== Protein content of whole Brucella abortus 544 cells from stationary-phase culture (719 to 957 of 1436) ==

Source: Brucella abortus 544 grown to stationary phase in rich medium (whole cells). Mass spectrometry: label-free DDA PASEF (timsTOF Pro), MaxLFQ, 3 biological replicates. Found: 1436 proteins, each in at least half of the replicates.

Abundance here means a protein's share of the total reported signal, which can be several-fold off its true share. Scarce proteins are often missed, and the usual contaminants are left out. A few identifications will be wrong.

719. Bacterial regulatory protein, MarR family:Bacterial regulatory proteins, IclR family (BAB1_0237) [0.029%, detected in 2 of 3]
720. Fe-S metabolism associated domain-containing protein (BAB1_0599) [0.029%]
721. 3-deoxy-manno-octulosonate cytidylyltransferase (kdsB) [0.029%]
722. Bifunctional protein GlmU (glmU) [0.029%]
723. Glutamyl-tRNA(Gln) amidotransferase subunit A (gatA) [0.029%]
724. Putative binding protein BAB2_0664 (BAB2_0664) [0.029%]
725. Cupin domain (BAB2_0770) [0.029%]
726. Uncharacterized protein (BAB1_0712) [0.029%]
727. GCN5-related N-acetyltransferase (BAB2_0090) [0.029%]
728. Protein kinase:ABC1 protein (ubiB) [0.029%]
729. UDP-N-acetylglucosamine 1-carboxyvinyltransferase (murA) [0.029%]
730. Short-chain dehydrogenase/reductase SDR:Glucose/ribitol dehydrogenase (BAB1_1647) [0.028%]
731. ATP-dependent protease La, LON (BAB2_0344) [0.028%]
732. TIGR02301 family protein (BAB1_0691) [0.028%]
733. Biopolymer transport protein ExbB (exbB) [0.028%]
734. Urease subunit gamma 1 (ureA1) [0.028%]
735. Bacterial regulatory protein, MarR family (BAB2_1121) [0.028%]
736. Betaine aldehyde dehydrogenase (betB) [0.028%]
737. RNA-binding region RNP-1 (RNA recognition motif):Blue (Type 1) copper domain (BAB1_1575) [0.028%, detected in 2 of 3]
738. Antifreeze protein, type I:Peptidase M20/M25/M40 (BAB1_2038) [0.028%]
739. Ribosomal RNA large subunit methyltransferase E (rlmE) [0.028%]
740. Carbamoyl phosphate synthase large chain (carB) [0.028%]
741. DSBA oxidoreductase:Twin-arginine translocation pathway signal (BAB1_0395) [0.028%]
742. ATP/GTP-binding site motif A (P-loop):BolA-like protein (BAB1_0856) [0.028%]
743. NAD binding site:UBA/THIF-type NAD/FAD binding fold:Pyridine nucleotide-disulphide oxidoreductase, class I (BAB2_0610) [0.028%]
744. Leu/Ile/Val-binding protein homolog 6 (BAB2_0593) [0.028%]
745. 3-deoxy-D-manno-octulosonic acid transferase (kdtA) [0.028%]
746. Zinc-containing alcohol dehydrogenase superfamily:Glucose/ribitol dehydrogenase (BAB1_0871) [0.028%]
747. Coenzyme A biosynthesis bifunctional protein CoaBC (coaBC) [0.028%]
748. Large ribosomal subunit protein uL16 (rplP) [0.028%]
749. ATP/GTP-binding site motif A (P-loop):ABC transporter:AAA ATPase (BAB1_0542) [0.028%]
750. Bacterial regulatory protein, GntR family:Aminotransferase, class I and II (BAB1_1894) [0.028%, detected in 2 of 3]
751. ATP/GTP-binding site motif A (P-loop):Cell divisionFtsK/SpoIIIE protein:Proline-rich extensin:AAA ATPase (BAB2_0709) [0.028%, detected in 2 of 3]
752. Zinc-containing alcohol dehydrogenase superfamily:Glucose/ribitol dehydrogenase (BAB1_1750) [0.028%]
753. Sec-independent protein translocase protein TatB (tatB) [0.028%]
754. Type IV secretion system putative outer membrane lipoprotein BAB2_0057 (BAB2_0057) [0.028%]
755. Mechanosensitive (MS) ion channel:Mechanosensitive (MS) ion channel subdomain (BAB1_1342) [0.028%]
756. 6-carboxy-5,6,7,8-tetrahydropterin synthase (BAB1_1974) [0.028%]
757. Ribosomal RNA small subunit methyltransferase G (rsmG) [0.027%]
758. Transcriptional regulatory protein (BAB1_1227) [0.027%]
759. Endolytic murein transglycosylase (mltG) [0.027%]
760. ParB-like nuclease:ParB-like partition protein (BAB2_1164) [0.027%]
761. Dihydroorotase multifunctional complex type:Amidohydrolase (BAB2_0640) [0.027%]
762. Conserved domain protein (BAB1_0400) [0.027%]
763. Penicillin-binding protein 1A (BAB1_0932) [0.027%]
764. Peptidase family S24:Peptidase S24, C-terminal (BAB2_0445) [0.027%]
765. Urease subunit beta 1 (ureB1) [0.027%]
766. Lipopolysaccharide export system ATP-binding protein LptB (BAB1_0156) [0.027%]
767. Malate/L-lactate dehydrogenase (BAB2_0960) [0.027%]
768. Glutathione S-transferase, N-terminal:Glutathione S-transferase, C-terminal (BAB2_0230) [0.027%]
769. Glutamate racemase (murI) [0.027%]
770. Carbohydrate kinase, PfkB (BAB2_0526) [0.027%]
771. Argininosuccinate lyase (argH) [0.027%]
772. O-succinylhomoserine sulfhydrylase (metZ) [0.027%]
773. Binding-protein-dependent transport systems inner membrane component (BAB1_0239) [0.027%]
774. Probable lipid II flippase MurJ (mviN) [0.027%, detected in 2 of 3]
775. PepSY domain-containing protein (BAB2_0223) [0.026%]
776. Imidazolonepropionase (hutI) [0.026%]
777. D-lactate dehydrogenase (cytochrome) (BAB1_1429) [0.026%]
778. Cobalamin biosynthesis CbiM protein (BAB1_1386) [0.026%]
779. N-acetyl-gamma-glutamyl-phosphate reductase (argC) [0.026%]
780. Sulfatase (BAB2_1145) [0.026%]
781. Vitamin B12-dependent ribonucleotide reductase (BAB1_1063) [0.026%]
782. Cytoplasmic protein (BAB1_0725) [0.026%]
783. Peptidoglycan-binding LysM (BAB1_0467) [0.026%]
784. PhoH-like protein (BAB1_2155) [0.026%]
785. GMP synthase [glutamine-hydrolyzing] (guaA) [0.026%]
786. UDP-N-acetylmuramoyl-L-alanyl-D-glutamate--2,6-diaminopimelate ligase (murE) [0.026%]
787. histidine kinase (ntrY) [0.026%, detected in 2 of 3]
788. Molybdopterin adenylyltransferase (BAB2_0741) [0.026%]
789. Molybdenum cofactor biosynthesis protein (BAB1_1069) [0.026%]
790. DUF2093 domain-containing protein (BAB2_0211) [0.026%]
791. Tol-Pal system protein TolQ (tolQ) [0.026%]
792. Dihydropteroate synthase (BAB1_1049) [0.026%]
793. Pyruvate carboxylase (pyc) [0.026%]
794. ATP synthase protein I (BAB1_0410) [0.026%]
795. Phosphoglucosamine mutase (glmM) [0.026%]
796. Large ribosomal subunit protein bL32 (rpmF) [0.026%]
797. Fructose-1,6-bisphosphatase (glpX) [0.026%]
798. Isoleucine--tRNA ligase (ileS) [0.026%]
799. Bacterial regulatory protein, MarR family (BAB1_1804) [0.026%]
800. Metallopeptidase family M24 (BAB1_1547) [0.026%]
801. Nodulation protein nfed, c-terminal only (BAB2_0073) [0.025%]
802. STAS/SEC14 domain-containing protein (BAB1_1405) [0.025%, detected in 2 of 3]
803. Bacterial regulatory protein LysR, HTH motif:LysR substrate binding domain (BAB1_1517) [0.025%]
804. Modulator of DNA gyrase (pmbA) [0.025%]
805. Corrinoid adenosyltransferase (BAB1_1976) [0.025%]
806. Protein translocase subunit SecDF (secDF) [0.025%]
807. Cytochrome c-type biogenesis protein CcmE (ccmE) [0.025%]
808. RNA-binding region RNP-1 (RNA recognition motif):FAD linked oxidase, C-terminal:FAD linked oxidase, N-terminal (BAB1_0435) [0.025%]
809. Kinesin, motor region (BAB2_1007) [0.025%]
810. Sensor kinase CckA (cckA) [0.025%]
811. Aspartate-semialdehyde dehydrogenase (asd) [0.025%]
812. Alpha/beta hydrolase fold:Esterase/lipase/thioesterase, active site:Prolyl aminopeptidase S33:Alpha/beta hydrolase (BAB1_1282) [0.025%]
813. site-specific DNA-methyltransferase (adenine-specific) (hsdM) [0.025%]
814. DUF1127 domain-containing protein (BAB1_0914) [0.025%]
815. histidine kinase (BAB1_1669) [0.025%]
816. UDP-N-acetylmuramoylalanine--D-glutamate ligase (murD) [0.025%]
817. Insulinase-like peptidase, family M16:Peptidase M16 inactive (BAB1_0509) [0.025%]
818. ATP/GTP-binding site motif A (P-loop):ABC transporter:AAA ATPase (BAB1_0949) [0.025%]
819. Ketol-acid reductoisomerase (NADP(+)) (ilvC) [0.025%]
820. Ribosomal RNA small subunit methyltransferase H (rsmH) [0.024%]
821. YicC family protein (BAB1_0488) [0.024%]
822. Cell division protein FtsZ (ftsZ) [0.024%]
823. 5'-nucleotidase SurE (surE) [0.024%]
824. Large ribosomal subunit protein uL29 (rpmC) [0.024%]
825. Polar-differentiation response regulator DivK (divK) [0.024%]
826. CinA, C-terminal (BAB1_1144) [0.024%]
827. Biopolymer transport protein ExbD/TolR (BAB1_1711) [0.024%]
828. Uracil phosphoribosyltransferase (BAB2_1027) [0.024%]
829. Phenazine biosynthesis PhzC/PhzF protein (BAB1_0110) [0.024%]
830. Phosphopantetheine adenylyltransferase (coaD) [0.024%]
831. Short-chain dehydrogenase/reductase SDR:Glucose/ribitol dehydrogenase (BAB1_0736) [0.024%]
832. PhnA protein (BAB1_1483) [0.024%]
833. Renal dipeptidase (BAB2_0586) [0.024%]
834. Aldehyde dehydrogenase (BAB2_1019) [0.024%]
835. Thymidylate synthase (thyA) [0.024%]
836. Ribose-phosphate pyrophosphokinase (prs) [0.024%]
837. Tryptophan synthase beta chain (trpB) [0.024%]
838. Iron-responsive transcriptional regulator RirA (BAB2_0678) [0.024%]
839. Phenylalanine--tRNA ligase alpha subunit (pheS) [0.024%]
840. Lipoprotein (BAB1_0819) [0.024%]
841. Bacterial regulatory protein, MerR family (BAB1_1201) [0.024%]
842. Probable periplasmic serine endoprotease DegP-like (BAB1_1229) [0.024%]
843. Uroporphyrinogen decarboxylase (hemE) [0.024%]
844. Type IV secretion system protein virB8 (virB8) [0.023%]
845. Glycosyl transferase, group 1 (BAB1_1000) [0.023%]
846. DNA topoisomerase 4 subunit B (parE) [0.023%]
847. Eukaryotic thiol (Cysteine) protease:Short-chain dehydrogenase/reductase SDR:Glucose/ribitol dehydrogenase (BAB1_1789) [0.023%]
848. Oxygen-dependent coproporphyrinogen-III oxidase (hemF) [0.023%]
849. tRNA (cytidine/uridine-2'-O-)-methyltransferase TrmJ (trmJ) [0.023%]
850. Amidohydrolase (BAB2_0307) [0.023%]
851. Short-chain dehydrogenase/reductase SDR:Glucose/ribitol dehydrogenase (BAB2_0935) [0.023%]
852. Zinc finger CHCC-type domain-containing protein (BAB1_0771) [0.023%]
853. Glutathione S-transferase, N-terminal:Glutathione S-transferase, C-terminal (BAB2_1005) [0.023%]
854. Probable GTP-binding protein EngB (engB) [0.023%]
855. Flagellar transcriptional regulator FtcR (BAB1_0636) [0.023%]
856. Acriflavin resistance protein (BAB1_0307) [0.023%]
857. Twin-arginine translocation pathway signal (BAB2_0767) [0.023%]
858. Chorismate synthase (aroC) [0.023%]
859. Hydroxyacylglutathione hydrolase (gloB) [0.023%]
860. DNA-binding transcriptional regulator NtrC (ntrC) [0.023%]
861. GCN5-related N-acetyltransferase (BAB1_1076) [0.023%]
862. FAS1-like dehydratase domain-containing protein (BAB2_0163) [0.023%]
863. DUF177 domain-containing protein (BAB1_0796) [0.023%]
864. Threonine--tRNA ligase (thrS) [0.022%]
865. L-erythrulose-1-phosphate isomerase (eryH) [0.022%]
866. L-threonine aldolase (BAB2_0051) [0.022%]
867. Cysteine desulfurase (BAB1_0951) [0.022%]
868. Esterase/lipase/thioesterase, active site (BAB2_0244) [0.022%]
869. FAD assembly factor SdhE (BAB2_0660) [0.022%]
870. Bacterial inner-membrane translocator:Sodium:dicarboxylate symporter (BAB2_0376) [0.022%]
871. Urease accessory protein UreE 1 (ureE1) [0.022%]
872. Chitooligosaccharide deacetylase (BAB1_0350) [0.022%]
873. Biphenyl-2,3-diol 1,2-dioxygenase III (BAB2_0231) [0.022%]
874. Octaprenyl diphosphate synthase (BAB1_0429) [0.022%]
875. TPR repeat (BAB1_0631) [0.022%]
876. Cell division ATP-binding protein FtsE (ftsE) [0.022%]
877. DSBA oxidoreductase (BAB2_0663) [0.022%]
878. Fumarate hydratase class I (BAB1_0977) [0.022%]
879. Hydrogenobyrinate a,c-diamide synthase (cobB) [0.022%]
880. Cytochrome c-type biogenesis protein (BAB1_0634) [0.022%]
881. Bacterial regulatory proteins, AsnC family:Bacterial regulatory protein, MarR family (BAB2_0478) [0.022%]
882. Cytochrome c heme-binding site (BAB2_0955) [0.022%]
883. Cys/Met metabolism pyridoxal-phosphate-dependent enzymes:Cystathionine beta-lyase, bacterial (BAB1_0760) [0.022%, detected in 2 of 3]
884. phosphoenolpyruvate--protein phosphotransferase (ptsP) [0.022%]
885. Glyoxalase/Bleomycin resistance protein/dioxygenase domain (BAB2_0662) [0.022%]
886. ATP/GTP-binding site motif A (P-loop):Inosine/uridine-preferring nucleoside hydrolase (BAB2_0005) [0.022%]
887. ATP/GTP-binding site motif A (P-loop):ABC transporter:AAA ATPase (BAB1_1650) [0.022%]
888. Bacterial regulatory proteins, AsnC family:Bacterial regulatory protein LysR, HTH motif (lrp-2) [0.022%]
889. Signal recognition particle protein (ffh) [0.022%]
890. Bacterial regulatory protein TetR, HTH motif (BAB1_1400) [0.022%]
891. 4Fe-4S ferredoxin, iron-sulfur binding domain (BAB1_0388) [0.022%]
892. Short-chain dehydrogenase/reductase SDR:Glucose/ribitol dehydrogenase (BAB1_2039) [0.022%]
893. Signal recognition particle receptor FtsY (ftsY) [0.022%]
894. Proline-rich extensin (BAB1_1035) [0.022%]
895. DUF922 domain-containing protein (BAB1_1048) [0.022%]
896. UPF0262 protein BAB1_0284 (BAB1_0284) [0.021%]
897. ABC transporter, periplasmic binding protein, putative KO: K02051 sulfonate/nitrate transport system substrate-binding (BAB2_0919) [0.021%]
898. Metallopeptidase family M24 (BAB1_1437) [0.021%]
899. Transcription-repair-coupling factor (mfd) [0.021%, detected in 2 of 3]
900. mannose-1-phosphate guanylyltransferase (BAB2_0856) [0.021%]
901. dCTP deaminase (BAB1_0336) [0.021%]
902. Chaperone protein DnaJ (dnaJ) [0.021%]
903. Bacterial regulatory proteins, AsnC family (BAB2_0465) [0.021%]
904. 3,4-dihydroxy-2-butanone 4-phosphate synthase (ribB) [0.021%]
905. FAD linked oxidase, C-terminal:FAD linked oxidase, N-terminal (glcE) [0.021%]
906. Outer membrane lipoprotein carrier protein LolA (BAB1_2003) [0.021%]
907. Ribosome maturation factor RimP (rimP) [0.021%]
908. Uncharacterized protein (BAB2_0450) [0.021%]
909. Ubiquinone/menaquinone biosynthesis C-methyltransferase UbiE (ubiE) [0.021%]
910. NAD(P) transhydrogenase subunit beta (pntB) [0.021%]
911. GDP-perosamine synthase (BAB1_0544) [0.021%]
912. Gamma-glutamyl phosphate reductase (proA) [0.021%, detected in 2 of 3]
913. Bacterial regulatory protein, GntR family (BAB2_1033) [0.021%]
914. NAD binding site:Flavoprotein monooxygenase:Adrenodoxin reductase:Aromatic-ring hydroxylase (BAB1_0770) [0.021%, detected in 2 of 3]
915. Senescence marker protein-30 (SMP-30) (BAB1_2134) [0.021%]
916. Type I restriction-modification system, S subunit (hsdS) [0.021%]
917. DUF465 domain-containing protein (BAB1_1756) [0.021%]
918. Ribokinase (rbsK) [0.021%]
919. dTTP/UTP pyrophosphatase (BAB1_0281) [0.021%]
920. 4-hydroxy-3-methylbut-2-en-1-yl diphosphate synthase (flavodoxin) (ispG) [0.02%]
921. Peptidase family T4 (BAB2_0708) [0.02%]
922. Short-chain dehydrogenase/reductase SDR:Glucose/ribitol dehydrogenase (BAB1_0471) [0.02%]
923. tRNA threonylcarbamoyladenosine biosynthesis protein TsaE (BAB1_2102) [0.02%, detected in 2 of 3]
924. Riboflavin biosynthesis protein RibD (ribD) [0.02%]
925. Maltose/maltodextrin transport system permease protein MalG (BAB1_0240) [0.02%]
926. Glyoxalase/Bleomycin resistance protein/dioxygenase domain (BAB2_0756) [0.02%]
927. Cytoplasmic protein (BAB1_0846) [0.02%]
928. Acyl-CoA dehydrogenase:Acyl-CoA dehydrogenase, C-terminal:Acyl-CoA dehydrogenase, central domain:Acyl-CoA dehydrogenase, N-te (BAB2_0439) [0.02%, detected in 2 of 3]
929. Hsp33 protein (BAB1_0333) [0.02%, detected in 2 of 3]
930. Orotidine 5'-phosphate decarboxylase (pyrF) [0.02%]
931. Amidophosphoribosyltransferase (purF) [0.02%]
932. Xylose isomerase (xylA) [0.02%]
933. Transcriptional regulator AbrB:SpoVT/AbrB-like domain (BAB1_0582) [0.02%]
934. Acyl-CoA thioesterase 2 (BAB1_1897) [0.02%]
935. UvrABC system protein B (uvrB) [0.02%]
936. Uncharacterized protein (BAB1_1341) [0.02%]
937. Aldehyde dehydrogenase (BAB2_0976) [0.02%]
938. Type IV secretion system protein virB10 (virB10) [0.02%]
939. Copper-containing nitrite reductase (BAB2_0943) [0.02%]
940. HD family hydrolase (BAB1_0686) [0.02%]
941. Glycerophosphoryl diester phosphodiesterase (BAB1_1188) [0.02%]
942. NAD binding site:Zinc-containing alcohol dehydrogenase superfamily:Zinc-containing alcohol dehydrogenase (BAB2_0821) [0.02%, detected in 2 of 3]
943. DUF945 domain-containing protein (BAB1_0776) [0.02%]
944. Cysteine--tRNA ligase (cysS) [0.02%]
945. Aldehyde dehydrogenase (BAB1_1823) [0.02%]
946. Serine--tRNA ligase (serS) [0.02%]
947. Protein translocase subunit SecY (secY) [0.02%]
948. TatD-related deoxyribonuclease (BAB1_1015) [0.02%]
949. chorismate mutase (BAB1_1833) [0.02%]
950. 5-formyltetrahydrofolate cyclo-ligase (BAB1_1735) [0.02%]
951. CN hydrolase domain-containing protein (BAB1_1878) [0.02%]
952. Ribosome-binding ATPase YchF (ychF) [0.02%]
953. Glycosyl transferase, family 2 (BAB1_0953) [0.02%]
954. Uncharacterized protein (BAB1_1632) [0.02%]
955. Pyridoxamine 5'-phosphate oxidase family protein (BAB1_1392) [0.019%]
956. TPM domain-containing protein (BAB1_1829) [0.019%]
957. DNA polymerase III subunit gamma/tau (dnaX) [0.019%]